Pyruvate dehydrogenase E1 component subunit beta (PDHB), Macaca fascicularis

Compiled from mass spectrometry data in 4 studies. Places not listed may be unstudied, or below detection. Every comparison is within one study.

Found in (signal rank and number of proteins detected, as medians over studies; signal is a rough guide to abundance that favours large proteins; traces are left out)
• sperm; #12 of 1500 (1 study)
• cerebral cortex; #260 of 5300 (1 study)
• spinal cord; #540 of 5200 (1 study)
• liver; #1300 of 4300 (1 study)

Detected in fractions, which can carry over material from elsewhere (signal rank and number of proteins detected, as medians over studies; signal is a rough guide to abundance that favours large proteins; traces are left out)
• cerebral cortex, synaptosomes; #100 of 7900 (1 study)